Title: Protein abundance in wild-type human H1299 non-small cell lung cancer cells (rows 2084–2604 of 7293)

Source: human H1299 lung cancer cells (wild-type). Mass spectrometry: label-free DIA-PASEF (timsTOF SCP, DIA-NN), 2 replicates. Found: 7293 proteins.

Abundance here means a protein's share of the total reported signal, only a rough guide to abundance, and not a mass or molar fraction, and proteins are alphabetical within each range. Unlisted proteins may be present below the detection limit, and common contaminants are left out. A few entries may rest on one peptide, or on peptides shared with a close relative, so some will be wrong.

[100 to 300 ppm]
* Alanine--tRNA ligase, mitochondrial (AARS2)
* Afadin (AFDN)
* Succinate-semialdehyde dehydrogenase, mitochondrial (ALDH5A1)
* AP-2 complex subunit alpha-1 (AP2A1)
* Endoplasmic reticulum transmembrane helix translocase (ATP13A1)
* Golgi-resident adenosine 3',5'-bisphosphate 3'-phosphatase (BPNT2)
* Calcium-dependent secretion activator 2 (CADPS2)
* Calretinin (CALB2)
* CD2 antigen cytoplasmic tail-binding protein 2 (CD2BP2)
* Cilia- and flagella-associated protein 298 (CFAP298)
* Cytochrome c oxidase assembly factor 7 (COA7)
* Lipoamide acyltransferase component of branched-chain alpha-keto acid dehydrogenase complex, mitochondrial (DBT)
* Translation initiation factor eIF2B subunit beta (EIF2B2)
* Protein enabled homolog (ENAH)
* Epoxide hydrolase 1 (EPHX1)
* Four and a half LIM domains protein 2 (FHL2)
* Ribosome-releasing factor 2, mitochondrial (GFM2)
* General transcription factor II-I (GTF2I)
* Glycogenin-1 (GYG1)
* Haloacid dehalogenase-like hydrolase domain-containing protein 2 (HDHD2)
* Heat shock 70 kDa protein 14 (HSPA14)
* Neural cell adhesion molecule L1 (L1CAM)
* Protein lin-7 homolog C (LIN7C)
* Mini-chromosome maintenance complex-binding protein (MCMBP)
* Methionine aminopeptidase 1 (METAP1)
* Large ribosomal subunit protein uL18m (MRPL18)
* Large ribosomal subunit protein mL65 (MRPS30)
* Small ribosomal subunit protein mS34 (MRPS34)
* Exosome RNA helicase MTR4 (MTREX)
* Nephrocystin-4 (NPHP4)
* Nuclear pore complex protein Nup205 (NUP205)
* Oncostatin-M (OSM)
* Peptidyl-prolyl cis-trans isomerase NIMA-interacting 1 (PIN1)
* Phosphatidylinositol 5-phosphate 4-kinase type-2 alpha (PIP4K2A)
* Procollagen-lysine,2-oxoglutarate 5-dioxygenase 1 (PLOD1)
* Serine/threonine-protein phosphatase 4 regulatory subunit 1 (PPP4R1)
* Transcriptional regulator protein Pur-beta (PURB)
* Ras-related protein Rab-33B (RAB33B)
* Ras-related protein Rab-39A (RAB39A)
* Ras-related protein Rab-4A (RAB4A)
* Histone-binding protein RBBP4 (RBBP4)
* Large ribosomal subunit protein uL6 (RPL9)
* NAD(+) hydrolase SARM1 (SARM1)
* Protein scribble homolog (SCRIB)
* Splicing factor 3B subunit 3 (SF3B3)
* SPRY domain-containing protein 4 (SPRYD4)
* FACT complex subunit SSRP1 (SSRP1)
* Torsin-1A-interacting protein 2 (TOR1AIP2)
* UBX domain-containing protein 4 (UBXN4)
* Ubiquitin carboxyl-terminal hydrolase 7 (USP7)
* Exportin-5 (XPO5)
* MYND-type zinc finger-containing chromatin reader ZMYND8 (ZMYND8)

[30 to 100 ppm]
* AP2-associated protein kinase 1 (AAK1)
* L-aminoadipate-semialdehyde dehydrogenase-phosphopantetheinyl transferase (AASDHPPT)
* Mitochondrial potassium channel ATP-binding subunit (ABCB8)
* Active breakpoint cluster region-related protein (ABR)
* BRISC complex subunit Abraxas 2 (ABRAXAS2)
* 3-ketoacyl-CoA thiolase, peroxisomal (ACAA1)
* Acyl-CoA dehydrogenase family member 10 (ACAD10)
* Arf-GAP with coiled-coil, ANK repeat and PH domain-containing protein 1 (ACAP1)
* Acyl-coenzyme A thioesterase 8 (ACOT8)
* Acetyl-coenzyme A synthetase, cytoplasmic (ACSS2)
* Beta-actin-like protein 2 (ACTBL2)
* Beta-centractin (ACTR1B)
* Adhesion G-protein coupled receptor F1 (ADGRF1)
* ATPase family gene 2 protein homolog A (AFG2A)
* Cytosolic carboxypeptidase 3 (AGBL3)
* Glycogen debranching enzyme (AGL)
* Protein argonaute-2 (AGO2)
* Aminoacyl tRNA synthase complex-interacting multifunctional protein 1 (AIMP1)
* A-kinase anchor protein 13 (AKAP13)
* Aldehyde dehydrogenase, dimeric NADP-preferring (ALDH3A1)
* Rabankyrin-5 (ANKFY1)
* AP-1 complex subunit sigma-1A (AP1S1)
* MICOS complex subunit MIC27 (APOOL)
* DCC-interacting protein 13-beta (APPL2)
* ADP-ribosylation factor GTPase-activating protein 2 (ARFGAP2)
* Brefeldin A-inhibited guanine nucleotide-exchange protein 1 (ARFGEF1)
* Rho GTPase-activating protein 5 (ARHGAP5)
* PRA1 family protein 3 (ARL6IP5)
* Histone-lysine N-methyltransferase ASH1L (ASH1L)
* Probable bifunctional dTTP/UTP pyrophosphatase/methyltransferase protein (ASMTL)
* Phospholipid-transporting ATPase IH (ATP11A)
* Sodium/potassium-transporting ATPase subunit alpha-3 (ATP1A3)
* ATPase inhibitor, mitochondrial (ATP5IF1)
* V-type proton ATPase subunit H (ATP6V1H)
* Ataxin-2 (ATXN2)
* Methylglutaconyl-CoA hydratase, mitochondrial (AUH)
* BRISC and BRCA1-A complex member 1 (BABAM1)
* Bcl2-associated agonist of cell death (BAD)
* BAG family molecular chaperone regulator 2 (BAG2)
* BAG family molecular chaperone regulator 3 (BAG3)
* Basal cell adhesion molecule (BCAM)
* Breast cancer anti-estrogen resistance protein 1 (BCAR1)
* Bcl-2-like protein 1 (BCL2L1)
* Bcl-2-associated transcription factor 1 (BCLAF1)
* Biogenesis of lysosome-related organelles complex 1 subunit 5 (BLOC1S5)
* BolA-like protein 1 (BOLA1)
* eIF5-mimic protein 1 (BZW2)
* UPF0488 protein C8orf33 (C8orf33)
* Calcium-binding protein 39 (CAB39)
* Guided entry of tail-anchored proteins factor CAMLG (CAMLG)
* Probable cysteine--tRNA ligase, mitochondrial (CARS2)
* Chromobox protein homolog 3 (CBX3)
* Coiled-coil domain-containing protein 50 (CCDC50)
* Mitochondrial potassium channel (CCDC51)
* Girdin (CCDC88A)
* Copper chaperone for superoxide dismutase (CCS)
* Vacuolar fusion protein CCZ1 homolog (CCZ1)
* CD44 antigen (CD44)
* Cell division cycle protein 23 homolog (CDC23)
* Serine/threonine-protein kinase MRCK alpha (CDC42BPA)
* Serine/threonine-protein kinase MRCK beta (CDC42BPB)
* Cyclin-dependent kinase 2 (CDK2)
* CDK5 regulatory subunit-associated protein 3 (CDK5RAP3)
* Phosphatidate cytidylyltransferase 2 (CDS2)
* Centrosomal protein of 131 kDa (CEP131)
* Centrosomal protein 43 (CEP43)
* Craniofacial development protein 1 (CFDP1)
* MICOS complex subunit MIC25 (CHCHD6)
* Protein cholesin (CHLSN)
* Charged multivesicular body protein 6 (CHMP6)
* Charged multivesicular body protein 7 (CHMP7)
* CDGSH iron-sulfur domain-containing protein 1 (CISD1)
* Cip1-interacting zinc finger protein (CIZ1)
* Cytoskeleton-associated protein 4 (CKAP4)
* CLIP-associating protein 1 (CLASP1)
* Methylosome subunit pICln (CLNS1A)
* Mitochondrial disaggregase (CLPB)
* ATP-dependent clpX-like chaperone, mitochondrial (CLPX)
* CCR4-NOT transcription complex subunit 1 (CNOT1)
* Centlein (CNTLN)
* Conserved oligomeric Golgi complex subunit 2 (COG2)
* Collagen alpha-2(VI) chain (COL6A2)
* Procollagen galactosyltransferase 1 (COLGALT1)
* COP9 signalosome complex subunit 7a (COPS7A)
* Coatomer subunit zeta-1 (COPZ1)
* Copine-6 (CPNE6)
* Cytokine receptor-like factor 3 (CRLF3)
* Casein kinase I isoform gamma-2 (CSNK1G2)
* Cysteine and glycine-rich protein 1 (CSRP1)
* C-terminal-binding protein 2 (CTBP2)
* Catenin delta-1 (CTNND1)
* Spliceosome-associated protein CWC15 homolog (CWC15)
* Coxsackievirus and adenovirus receptor (CXADR)
* Cytochrome b-245 light chain (CYBA)
* DAZ-associated protein 1 (DAZAP1)
* Discoidin, CUB and LCCL domain-containing protein 2 (DCBLD2)
* Deoxycytidine kinase (DCK)
* Probable ATP-dependent RNA helicase DDX4 (DDX4)
* ATP-dependent RNA helicase DDX42 (DDX42)
* Probable ATP-dependent RNA helicase DDX46 (DDX46)
* Delta(24)-sterol reductase (DHCR24)
* ATP-dependent RNA helicase DHX30 (DHX30)
* Probable ATP-dependent RNA helicase DHX37 (DHX37)
* Exosome complex exonuclease RRP44 (DIS3)
* ATP synthase subunit s, mitochondrial (DMAC2L)
* DnaJ homolog subfamily B member 2 (DNAJB2)
* DnaJ homolog subfamily C member 10 (DNAJC10)
* DnaJ homolog subfamily C member 13 (DNAJC13)
* Dedicator of cytokinesis protein 7 (DOCK7)
* 2-(3-amino-3-carboxypropyl)histidine synthase subunit 2 (DPH2)
* Dual specificity protein phosphatase 3 (DUSP3)
* Dynein light chain Tctex-type 1 (DYNLT1)
* Cilium assembly protein DZIP1 (DZIP1)
* Ethylmalonyl-CoA decarboxylase (ECHDC1)
* Enoyl-CoA delta isomerase 2 (ECI2)
* Enhancer of mRNA-decapping protein 4 (EDC4)
* Early endosome antigen 1 (EEA1)
* Probable RNA-binding protein EIF1AD (EIF1AD)
* Interferon-induced, double-stranded RNA-activated protein kinase (EIF2AK2)
* Translation initiation factor eIF2B subunit gamma (EIF2B3)
* EARP and GARP complex-interacting protein 1 (EIPR1)
* Epidermal growth factor receptor substrate 15-like 1 (EPS15L1)
* ELKS/Rab6-interacting/CAST family member 1 (ERC1)
* Endoplasmic reticulum-Golgi intermediate compartment protein 2 (ERGIC2)
* Exocyst complex component 8 (EXOC8)
* Oxaloacetate tautomerase FAHD2A, mitochondrial (FAHD2A)
* Oxaloacetate tautomerase FAHD2B, mitochondrial (FAHD2B)
* Protein FAM114A2 (FAM114A2)
* Constitutive coactivator of PPAR-gamma-like protein 1 (FAM120A)
* Protein FAM136A (FAM136A)
* Protein FAM91A1 (FAM91A1)
* Protein FAM98B (FAM98B)
* Fatty acyl-CoA reductase 1 (FAR1)
* F-box only protein 30 (FBXO30)
* F-BAR domain only protein 2 (FCHO2)
* FH1/FH2 domain-containing protein 1 (FHOD1)
* Peptidyl-prolyl cis-trans isomerase FKBP8 (FKBP8)
* Flotillin-1 (FLOT1)
* FERM domain-containing protein 8 (FRMD8)
* Protein furry homolog-like (FRYL)
* Fibronectin type III and SPRY domain-containing protein 1 (FSD1)
* Alpha-ketoglutarate-dependent dioxygenase FTO (FTO)
* RNA-binding protein FXR2 (FXR2)
* Glutamate--cysteine ligase catalytic subunit (GCLC)
* Glutamate--cysteine ligase regulatory subunit (GCLM)
* Ganglioside-induced differentiation-associated protein 1 (GDAP1)
* Growth hormone-inducible transmembrane protein (GHITM)
* GRB10-interacting GYF protein 2 (GIGYF2)
* Ganglioside GM2 activator (GM2A)
* GDP-mannose 4,6 dehydratase (GMDS)
* Glia maturation factor beta (GMFB)
* Glia maturation factor gamma (GMFG)
* Mannose-1-phosphate guanylyltransferase regulatory subunit alpha (GMPPA)
* Guanine nucleotide-binding protein subunit alpha-11 (GNA11)
* Golgin subfamily A member 3 (GOLGA3)
* Golgin subfamily A member 4 (GOLGA4)
* Vesicle transport protein GOT1B (GOLT1B)
* GRIP1-associated protein 1 (GRIPAP1)
* G-rich sequence factor 1 (GRSF1)
* Eukaryotic peptide chain release factor GTP-binding subunit ERF3B (GSPT2)
* General transcription factor IIF subunit 2 (GTF2F2)
* Host cell factor 1 (HCFC1)
* Histone deacetylase 2 (HDAC2)
* E3 ubiquitin-protein ligase HECTD1 (HECTD1)
* Probable E3 ubiquitin-protein ligase HERC4 (HERC4)
* Huntingtin-interacting protein 1 (HIP1)
* Hexokinase-2 (HK2)
* High mobility group protein B3 (HMGB3)
* Heterogeneous nuclear ribonucleoprotein F (HNRNPF)
* Iron-sulfur cluster co-chaperone protein HscB (HSCB)
* Estradiol 17-beta-dehydrogenase 11 (HSD17B11)
* Very-long-chain 3-oxoacyl-CoA reductase (HSD17B12)
* Hydroxysteroid dehydrogenase-like protein 2 (HSDL2)
* Putative heat shock protein HSP 90-alpha A4 (HSP90AA4P)
* Heat shock 70 kDa protein 13 (HSPA13)
* Basement membrane-specific heparan sulfate proteoglycan core protein (HSPG2)
* E3 ubiquitin-protein ligase HUWE1 (HUWE1)
* Interferon-induced transmembrane protein 1 (IFITM1)
* Inhibitor of nuclear factor kappa-B kinase-interacting protein (IKBIP)
* Interleukin enhancer-binding factor 2 (ILF2)
* Scaffold protein ILK (ILK)
* Inverted formin-2 (INF2)
* Integrator complex subunit 1 (INTS1)
* Importin-11 (IPO11)
* Ras GTPase-activating-like protein IQGAP2 (IQGAP2)
* Integrin alpha-5 (ITGA5)
* Inosine triphosphate pyrophosphatase (ITPA)
* Junctional adhesion molecule C (JAM3)
* 2-oxoglutarate and iron-dependent oxygenase JMJD4 (JMJD4)
* KAT8 regulatory NSL complex subunit 1 (KANSL1)
* ER lumen protein-retaining receptor 1 (KDELR1)
* Lysine-specific demethylase 4A (KDM4A)
* KH domain-containing, RNA-binding, signal transduction-associated protein 1 (KHDRBS1)
* Kinesin-like protein KIF1B (KIF1B)
* Kinesin-like protein KIF3B (KIF3B)
* Kelch domain-containing protein 10 (KLHDC10)
* Histone-lysine N-methyltransferase 2A (KMT2A)
* Histone-lysine N-methyltransferase KMT5B (KMT5B)
* Importin subunit alpha-6 (KPNA5)
* Kinectin (KTN1)
* LanC-like protein 2 (LANCL2)
* Serine/threonine-protein kinase LATS1 (LATS1)
* LEM domain-containing protein 2 (LEMD2)
* LETM1 domain-containing protein 1 (LETMD1)
* LIM and cysteine-rich domains protein 1 (LMCD1)
* U6 snRNA-associated Sm-like protein LSm4 (LSM4)
* Protein LTV1 homolog (LTV1)
* Leucine zipper protein 1 (LUZP1)
* LYR motif-containing protein 4 (LYRM4)
* Membrane-associated guanylate kinase, WW and PDZ domain-containing protein 3 (MAGI3)
* Mesencephalic astrocyte-derived neurotrophic factor (MANF)
* Microtubule-associated protein 2 (MAP2)
* Dual specificity mitogen-activated protein kinase kinase 4 (MAP2K4)
* Dual specificity mitogen-activated protein kinase kinase 6 (MAP2K6)
* Mitogen-activated protein kinase 14 (MAPK14)
* Serine/threonine-protein kinase MARK2 (MARK2)
* Malonyl-CoA-acyl carrier protein transacylase, mitochondrial (MCAT)
* Mitochondrial calcium uniporter regulator 1 (MCUR1)
* MTOR-associated protein MEAK7 (MEAK7)
* tRNA (guanine-N(7)-)-methyltransferase (METTL1)
* Mitochondrial fission factor (MFF)
* ER membrane protein complex subunit 5 (MMGT1)
* Helicase MOV-10 (MOV10)
* Mannose-P-dolichol utilization defect 1 protein (MPDU1)
* MAGUK p55 subfamily member 7 (MPP7)
* 3-mercaptopyruvate sulfurtransferase (MPST)
* Myelin protein zero-like protein 1 (MPZL1)
* rRNA methyltransferase 3, mitochondrial (MRM3)
* Large ribosomal subunit protein bL12m (MRPL12)
* Large ribosomal subunit protein bL34m (MRPL34)
* Large ribosomal subunit protein mL38 (MRPL38)
* Large ribosomal subunit protein mL44 (MRPL44)
* Large ribosomal subunit protein mL48 (MRPL48)
* Large ribosomal subunit protein mL49 (MRPL49)
* Large ribosomal subunit protein mL53 (MRPL53)
* Small ribosomal subunit protein uS14m (MRPS14)
* Small ribosomal subunit protein uS17m (MRPS17)
* Small ribosomal subunit protein bS21m (MRPS21)
* Small ribosomal subunit protein mS26 (MRPS26)
* Small ribosomal subunit protein mS35 (MRPS35)
* Methionine-R-sulfoxide reductase B3 (MSRB3)
* Metastasis-associated protein MTA2 (MTA2)
* S-methyl-5'-thioadenosine phosphorylase (MTAP)
* Microtubule cross-linking factor 1 (MTCL1)
* Serine/threonine-protein kinase mTOR (MTOR)
* Gamma-soluble NSF attachment protein (NAPG)
* Condensin complex subunit 1 (NCAPD2)
* Condensin complex subunit 3 (NCAPG)
* Condensin complex subunit 2 (NCAPH)
* Nuclear cap-binding protein subunit 1 (NCBP1)
* Nuclear receptor corepressor 2 (NCOR2)
* Protein NDRG3 (NDRG3)
* NADH dehydrogenase [ubiquinone] 1 alpha subcomplex subunit 1 (NDUFA1)
* NADH dehydrogenase [ubiquinone] 1 alpha subcomplex subunit 12 (NDUFA12)
* NADH dehydrogenase [ubiquinone] 1 alpha subcomplex subunit 3 (NDUFA3)
* NADH dehydrogenase [ubiquinone] 1 beta subcomplex subunit 4 (NDUFB4)
* Adaptin ear-binding coat-associated protein 1 (NECAP1)
* E3 ubiquitin-protein ligase NEDD4-like (NEDD4L)
* Nuclear factor of activated T-cells, cytoplasmic 1 (NFATC1)
* Nuclear factor NF-kappa-B p100 subunit (NFKB2)
* NHL repeat-containing protein 2 (NHLRC2)
* NIF3-like protein 1 (NIF3L1)
* Deaminated glutathione amidase (NIT1)
* Nucleoside diphosphate kinase, mitochondrial (NME4)
* Nephrocystin-3 (NPHP3)
* Nardilysin (NRDC)
* 5'-nucleotidase domain-containing protein 2 (NT5DC2)
* N-terminal Xaa-Pro-Lys N-methyltransferase 1 (NTMT1)
* Iron-sulfur cluster transfer protein NUBPL (NUBPL)
* NudC domain-containing protein 2 (NUDCD2)
* Cleavage and polyadenylation specificity factor subunit 5 (NUDT21)
* Protein numb homolog (NUMB)
* Protein NYNRIN (NYNRIN)
* Optineurin (OPTN)
* Succinyl-CoA:3-ketoacid coenzyme A transferase 1, mitochondrial (OXCT1)
* Polyadenylate-binding protein-interacting protein 1 (PAIP1)
* Mitochondrial import inner membrane translocase subunit TIM16 (PAM16)
* 4'-phosphopantetheine phosphatase (PANK4)
* Partitioning defective 6 homolog gamma (PARD6G)
* Poly [ADP-ribose] polymerase 1 (PARP1)
* Alpha-parvin (PARVA)
* Protein PAXX (PAXX)
* Lymphokine-activated killer T-cell-originated protein kinase (PBK)
* Pre-B-cell leukemia transcription factor-interacting protein 1 (PBXIP1)
* Pyruvate carboxylase, mitochondrial (PC)
* Ethanolamine-phosphate cytidylyltransferase (PCYT2)
* PDZ and LIM domain protein 7 (PDLIM7)
* Pyridoxal kinase (PDXK)
* Retrotransposon-derived protein PEG10 (PEG10)
* Pescadillo homolog (PES1)
* Geranylgeranyl transferase type-1 subunit beta (PGGT1B)
* PIH1 domain-containing protein 1 (PIH1D1)
* Putative uncharacterized protein PIK3CD-AS1 (PIK3CD-AS1)
* 1-phosphatidylinositol 4,5-bisphosphate phosphodiesterase beta-3 (PLCB3)
* Xaa-Arg dipeptidase (PM20D2)
* Phosphomannomutase 2 (PMM2)
* Patatin-like phospholipase domain-containing protein 6 (PNPLA6)
* Protein O-glucosyltransferase 1 (POGLUT1)
* DNA-directed RNA polymerases I and III subunit RPAC1 (POLR1C)
* DNA-directed RNA polymerase II subunit RPB2 (POLR2B)
* DNA-directed RNA polymerases I, II, and III subunit RPABC3 (POLR2H)
* Liprin-beta-1 (PPFIBP1)
* Protein phosphatase 1B (PPM1B)
* Protein phosphatase 1F (PPM1F)
* Protein phosphatase methylesterase 1 (PPME1)
* Protein phosphatase 1 regulatory subunit 12B (PPP1R12B)
* Protein phosphatase 1 regulatory subunit 21 (PPP1R21)
* Serine/threonine-protein phosphatase 2A 55 kDa regulatory subunit B alpha isoform (PPP2R2A)
* Serine/threonine-protein phosphatase 2A 55 kDa regulatory subunit B gamma isoform (PPP2R2C)
* Serine/threonine-protein phosphatase 2A 56 kDa regulatory subunit epsilon isoform (PPP2R5E)
* Serine/threonine-protein phosphatase 4 regulatory subunit 2 (PPP4R2)
* Serine/threonine-protein phosphatase 6 regulatory subunit 3 (PPP6R3)
* 5'-AMP-activated protein kinase subunit gamma-1 (PRKAG1)
* Protein kinase C iota type (PRKCI)
* Proteasome subunit beta type-3 (PSMB3)
* Proteasome subunit beta type-9 (PSMB9)
* Proteasome activator complex subunit 4 (PSME4)
* Paraspeckle component 1 (PSPC1)
* Pentatricopeptide repeat-containing protein 1, mitochondrial (PTCD1)
* Prostaglandin reductase 2 (PTGR2)
* Prostaglandin G/H synthase 2 (PTGS2)
* Prothymosin alpha (PTMA)
* Protein tyrosine phosphatase type IVA 2 (PTP4A2)
* Tyrosine-protein phosphatase non-receptor type 12 (PTPN12)
* Tyrosine-protein phosphatase non-receptor type 23 (PTPN23)
* Pumilio homolog 1 (PUM1)
* Queuosine 5'-phosphate N-glycosylase/hydrolase (QNG1)
* Queuine tRNA-ribosyltransferase accessory subunit 2 (QTRT2)
* Ras-related protein Rab-13 (RAB13)
* Ras-related protein Rab-31 (RAB31)
* Ras-related protein Rab-32 (RAB32)
* Ras-related protein Rab-8B (RAB8B)
* Rab5 GDP/GTP exchange factor (RABGEF1)
* Geranylgeranyl transferase type-2 subunit alpha (RABGGTA)
* Ral GTPase-activating protein subunit beta (RALGAPB)
* Ran-binding protein 6 (RANBP6)
* RNA-binding protein 25 (RBM25)
* RCC1 and BTB domain-containing protein 1 (RCBTB1)
* Reticulocalbin-2 (RCN2)
* All-trans-retinol 13,14-reductase (RETSAT)
* Oligoribonuclease, mitochondrial (REXO2)
* Replication factor C subunit 2 (RFC2)
* Regulator of G-protein signaling 10 (RGS10)
* Rho-related GTP-binding protein RhoG (RHOG)
* Receptor-interacting serine/threonine-protein kinase 1 (RIPK1)
* Ribonuclease H1 (RNASEH1)
* E3 ubiquitin-protein ligase RNF114 (RNF114)
* mRNA cap guanine-N(7) methyltransferase (RNMT)
* RNA polymerase II-associated protein 3 (RPAP3)
* Small ribosomal subunit protein eS26 (RPS26)
* Ribosomal protein S6 kinase alpha-1 (RPS6KA1)
* Ribosomal protein S6 kinase alpha-3 (RPS6KA3)
* Ribonucleoside-diphosphate reductase large subunit (RRM1)
* Ribonucleoside-diphosphate reductase subunit M2 B (RRM2B)
* U3 small nucleolar RNA-interacting protein 2 (RRP9)
* RNA transcription, translation and transport factor protein (RTRAF)
* RUN and FYVE domain-containing protein 1 (RUFY1)
* Secretory carrier-associated membrane protein 2 (SCAMP2)
* Secretory carrier-associated membrane protein 4 (SCAMP4)
* Stearoyl-CoA desaturase (SCD)
* Sec1 family domain-containing protein 1 (SCFD1)
* Selenocysteine lyase (SCLY)
* Retinoid-inducible serine carboxypeptidase (SCPEP1)
* Stromal cell-derived factor 2-like protein 1 (SDF2L1)
* Succinate dehydrogenase cytochrome b560 subunit, mitochondrial (SDHC)
* Protein transport protein Sec16A (SEC16A)
* Protein transport protein Sec24A (SEC24A)
* Nucleoporin SEH1 (SEH1L)
* Protein sel-1 homolog 1 (SEL1L)
* Septin-10 (SEPTIN10)
* Septin-8 (SEPTIN8)
* Serine incorporator 1 (SERINC1)
* Plasminogen activator inhibitor 1 (SERPINE1)
* Splicing factor 1 (SF1)
* Splicing factor 3A subunit 1 (SF3A1)
* Splicing factor 3B subunit 4 (SF3B4)
* Shootin-1 (SHTN1)
* Superkiller complex protein 3 (SKIC3)
* Equilibrative nucleoside transporter 1 (SLC29A1)
* Metal cation symporter ZIP14 (SLC39A14)
* Sarcolemmal membrane-associated protein (SLMAP)
* SWI/SNF-related matrix-associated actin-dependent regulator of chromatin subfamily A member 5 (SMARCA5)
* SWI/SNF complex subunit SMARCC2 (SMARCC2)
* SWI/SNF-related matrix-associated actin-dependent regulator of chromatin subfamily D member 1 (SMARCD1)
* Structural maintenance of chromosomes protein 2 (SMC2)
* Telomerase-binding protein EST1A (SMG6)
* U1 small nuclear ribonucleoprotein A (SNRPA)
* Small nuclear ribonucleoprotein Sm D1 (SNRPD1)
* Small nuclear ribonucleoprotein E (SNRPE)
* Sorting nexin-15 (SNX15)
* Sortilin (SORT1)
* Spermatogenesis-associated protein 2-like protein (SPATA2L)
* Msx2-interacting protein (SPEN)
* Maspardin (SPG21)
* Spectrin beta chain, non-erythrocytic 2 (SPTBN2)
* SLIT-ROBO Rho GTPase-activating protein 2B (SRGAP2B)
* Serine/arginine repetitive matrix protein 2 (SRRM2)
* Serine/arginine-rich splicing factor 10 (SRSF10)
* Double-stranded RNA-binding protein Staufen homolog 2 (STAU2)
* Metalloreductase STEAP3 (STEAP3)
* Spermatid perinuclear RNA-binding protein (STRBP)
* Striatin (STRN)
* Striatin-3 (STRN3)
* Syntaxin-10 (STX10)
* Syntaxin-12 (STX12)
* Syntaxin-18 (STX18)
* Syntaxin-binding protein 1 (STXBP1)
* Inactive C-alpha-formylglycine-generating enzyme 2 (SUMF2)
* Synaptogyrin-3 (SYNGR3)
* Synaptojanin-2-binding protein (SYNJ2BP)
* Translational activator of cytochrome c oxidase 1 (TACO1)
* Serine/threonine-protein kinase TAO2 (TAOK2)
* Antigen peptide transporter 2 (TAP2)
* Deoxyribonuclease TATDN1 (TATDN1)
* TBC1 domain family member 15 (TBC1D15)
* TBC1 domain family member 17 (TBC1D17)
* Tubulin-specific chaperone E (TBCE)
* Tudor and KH domain-containing protein (TDRKH)
* tRNA (guanine(6)-N(2))-methyltransferase THUMP3 (THUMPD3)
* Mitochondrial import inner membrane translocase subunit Tim21 (TIMM21)
* Complex I assembly factor TIMMDC1, mitochondrial (TIMMDC1)
* Tight junction protein 2 (TJP2)
* Transmembrane protein 11, mitochondrial (TMEM11)
* Transmembrane protein 230 (TMEM230)
* Transmembrane protein 263 (TMEM263)
* Transmembrane and ubiquitin-like domain-containing protein 1 (TMUB1)
* Protein disulfide-isomerase TMX3 (TMX3)
* 182 kDa tankyrase-1-binding protein (TNKS1BP1)
* Torsin-1A-interacting protein 1 (TOR1AIP1)
* TraB domain-containing protein (TRABD)
* Trafficking protein particle complex subunit 3 (TRAPPC3)
* Activating signal cointegrator 1 (TRIP4)
* tRNA (guanine(26)-N(2))-dimethyltransferase (TRMT1)
* tRNA (guanine(37)-N(1))-methyltransferase (TRMT5)
* tRNA (adenine(58)-N(1))-methyltransferase catalytic subunit TRMT61A (TRMT61A)
* Teashirt homolog 2 (TSHZ2)
* Tetratricopeptide repeat protein 19, mitochondrial (TTC19)
* Tetratricopeptide repeat protein 9C (TTC9C)
* Speckle targeted PIP5K1A-regulated poly(A) polymerase (TUT1)
* Ubiquitin-conjugating enzyme E2 C (UBE2C)
* Ubiquitin-conjugating enzyme E2 E3 (UBE2E3)
* Ubiquitin-like domain-containing CTD phosphatase 1 (UBLCP1)
* Uridine-cytidine kinase 2 (UCK2)
* Ubiquinol-cytochrome c reductase complex assembly factor 1 (UQCC1)
* Ubiquitin carboxyl-terminal hydrolase 15 (USP15)
* Ubiquitin carboxyl-terminal hydrolase 19 (USP19)
* Small subunit processome component 20 homolog (UTP20)
* Protein VAC14 homolog (VAC14)
* Vesicle-associated membrane protein 7 (VAMP7)
* Vacuole membrane protein 1 (VMP1)
* Intermembrane lipid transfer protein VPS13C (VPS13C)
* Vacuolar protein sorting-associated protein 16 homolog (VPS16)
* Vacuolar protein-sorting-associated protein 36 (VPS36)
* Vacuolar protein sorting-associated protein 51 homolog (VPS51)
* von Willebrand factor A domain-containing protein 8 (VWA8)
* WASH complex subunit 4 (WASHC4)
* Actin nucleation-promoting factor WASL (WASL)
* WW domain-binding protein 11 (WBP11)
* tRNA (guanine-N(7)-)-methyltransferase non-catalytic subunit WDR4 (WDR4)
* Protein wntless homolog (WLS)
* Exportin-4 (XPO4)
* Tyrosine--tRNA ligase, mitochondrial (YARS2)
* ATP-dependent zinc metalloprotease YME1L1 (YME1L1)
* Zinc finger C3HC-type protein 1 (ZC3HC1)
* Palmitoyltransferase ZDHHC18 (ZDHHC18)
* CAAX prenyl protease 1 homolog (ZMPSTE24)
* Zinc finger protein 396 (ZNF396)
* Cytoplasmic 60S subunit biogenesis factor ZNF622 (ZNF622)
* Zinc finger protein ZPR1 (ZPR1)